Title: Gdap2 (Ganglioside-induced differentiation-associated protein 2) in Mus musculus

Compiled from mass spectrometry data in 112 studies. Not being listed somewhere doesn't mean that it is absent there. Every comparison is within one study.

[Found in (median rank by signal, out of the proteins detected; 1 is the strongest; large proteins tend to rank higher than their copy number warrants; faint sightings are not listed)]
* stomach: #1800 of 7700 (1 study)
* podocytes: #2200 of 7400 (1 study)
* MIN6 cells: #2400 of 8300 (1 study)
* morula: #1900 of 4300 (2 studies, 1700 to 2100)
* pancreatic islets: #3100 of 8500 (2 studies, 2600 to 3700)
* primary neurons: #3300 of 9200 (1 study)
* C2C12 cells: #3000 of 7200 (1 study)
* liver: #3000 of 6400 (23 studies, middle half 2800 to 3800)
* bone marrow: #3400 of 7600 (2 studies, 2900 to 3800)
* striatum: #3100 of 6500 (3 studies, 2900 to 4100)
* peritoneal macrophages: #3300 of 6800 (1 study)
* lung neutrophils: #2500 of 4000 (2 studies, 2500 to 2600)
* BV-2 cells: #3600 of 8100 (1 study)
* brain endothelial cells: #3500 of 7200 (1 study)
* mast cells: #3400 of 6600 (1 study)
* midbrain: #3000 of 5100 (1 study)
* lung fibroblasts: #3600 of 7100 (1 study)
* late 2-cell embryo: #3100 of 5200 (2 studies, 3100 to 3200)
* cortical neurons: #3500 of 6500 (4 studies, 2300 to 4300)
* small cell lung cancer cells: #3300 of 5700 (1 study)
* bone marrow neutrophils: #2900 of 4200 (1 study)
* hippocampal neurons: #3800 of 7300 (2 studies, 3000 to 4700)
* lung: #4400 of 9100 (3 studies, 3500 to 6800)
* MII oocytes: #3300 of 5200 (2 studies, 3300 to 3400)
* blood myeloid cells: #3600 of 6000 (1 study)
* bone marrow-derived macrophages: #3700 of 6300 (6 studies, 2400 to 4600)
* mammary xenograft tumor (Homo sapiens with Mus musculus): #4200 of 8100 (1 study)
* cultured microglia: #3900 of 7000 (1 study)
* preosteoclasts: #3500 of 5600 (1 study)
* visceral adipose tissue: #4400 of 8700 (1 study)
* subcutaneous adipose tissue: #4400 of 8700 (1 study)
* fibroblasts: #4200 of 7900 (1 study)
* late 1-cell embryo: #3400 of 5200 (2 studies, 3300 to 3500)
* pancreas: #4200 of 7900 (1 study)
* retina: #4100 of 7300 (1 study)
* Hepa 1-6 cells: #4200 of 7800 (1 study)
* spinal cord macrophages: #4400 of 8400 (1 study)
* hippocampus: #3900 of 6600 (4 studies, 2900 to 5000)
* thalamus: #4500 of 8800 (1 study)
* bone marrow inflammatory monocytes: #4000 of 6700 (1 study)
* colon epithelial cells: #4400 of 7700 (1 study)
* spleen: #4700 of 8600 (3 studies, 3900 to 5500)
* microglia: #4400 of 7400 (3 studies, 4300 to 6100)
* immortalized bone marrow-derived macrophages: #4100 of 6300 (1 study)
* cerebral cortex: #4900 of 8600 (1 study)
* ML-1 cells: #4400 of 7100 (1 study)
* embryonic fibroblasts: #4400 of 6900 (5 studies, 3900 to 5400)
* brain: #4500 of 7400 (9 studies, middle half 3600 to 5100)
* γδT17 cells: #4200 of 6100 (1 study)
* MutuDC cells: #4400 of 6400 (1 study)
* IMG microglial cells: #4800 of 7700 (2 studies, 4200 to 5400)
* CD8+ T cells: #4700 of 7200 (2 studies, 4700 to 4800)
* forebrain: #4900 of 7600 (1 study)
* brown adipose tissue: #5400 of 7900 (1 study)
* hepatoma cells: #5700 of 8600 (1 study)
* kidney: #6300 of 11000 (1 study)
* blood progenitor cells: #5700 of 8300 (1 study)
* kidney glomerulus: #6000 of 8800 (1 study)
* glomeruli: #6700 of 9700 (1 study)

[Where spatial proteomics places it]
* cytoplasm: liver

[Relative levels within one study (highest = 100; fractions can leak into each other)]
* blastocyst 100, morula 82, 8-cell embryo 54, 4-cell embryo 42, down to late 1-cell embryo 32
* BV-2 cells 100, cultured microglia 75, microglia 14

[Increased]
* LPS plus dexamethasone vs LPS alone (24 h) — bone marrow-derived macrophages differentiated in vitro with M-CSF from C57BL/6J mice — 2.7× (n=4)
* day 4 neutrophils vs day 0 progenitors, control cells — neutrophils differentiated from mouse Hoxb8 cells for 4 days vs mouse Hoxb8 cell-derived progenitors, before differentiation — 2.1× (n=3)
* Pam3CSK4 priming then transfected Kdo2-lipid A vs untreated — immortalized bone-marrow-derived macrophages from mice — quantified only in Primed + Kdo2 (n=3)
* C26 tumour-bearing cachexia vs PBS control, both vehicle-treated — liver of adult male CD2F1 mice — 1.8× (n=4)
* 450 mOsm/l medium vs 350 mOsm/l control, both at 37 °C — quiescent primary lung fibroblasts from mice, grown to confluence in culture — 1.5× (n=2)
* beta-cell Vps41 knockout vs floxed control — pancreatic islets of female mice — 2× (n=3)

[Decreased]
* anti-IgM + anti-CD40 (40 h) vs naive — B cells purified from lymph nodes of adult C57BL/6 mice — 1.8× (n=3)
* wild-type C. rodentium-attached cells (6 dpi) vs uninfected — EpCAM+ colonic epithelial cells sorted from distal colon of C57BL/6 mice — 1.8× (n=3)
* CRM12 C. rodentium-attached cells (6 dpi) vs uninfected — EpCAM+ colonic epithelial cells sorted from distal colon of C57BL/6 mice — 1.7× (n=3)
* CYLD-deficient vs wild-type, day 4 of reprogramming — mouse embryonic fibroblasts and early iPSC colonies during reprogramming with Yamanaka factors — 1.5× (n=3)

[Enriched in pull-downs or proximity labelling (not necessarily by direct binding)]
* LysoTag lysosome IP vs mock IP, wild-type VPS35 — anti-HA pull-downs from immortalized mouse embryonic fibroblasts — 20× (n=6)
* LysoTag lysosome IP vs mock IP, VPS35 D620N — anti-HA pull-downs from immortalized mouse embryonic fibroblasts — 20× (n=6)
* LysoTag lysosome IP vs mock IP — anti-HA pull-downs from homozygous VPS35 D620N knock-in mouse embryonic fibroblasts — 13× (n=6)
* TMEM192-3xHA anti-HA LysoIP vs untagged background, cells without human APOE — anti-HA lysosome immunoprecipitates from mouse Neuro-2a neuroblastoma cells — 12× (n=3)
* TMEM192-3xHA anti-HA LysoIP vs untagged background, cells expressing human APOE3 — anti-HA lysosome immunoprecipitates from mouse Neuro-2a neuroblastoma cells — 17× (n=3)
* TMEM192-3xHA anti-HA LysoIP vs untagged background, cells expressing human APOE4 — anti-HA lysosome immunoprecipitates from mouse Neuro-2a neuroblastoma cells — 14000× (n=3)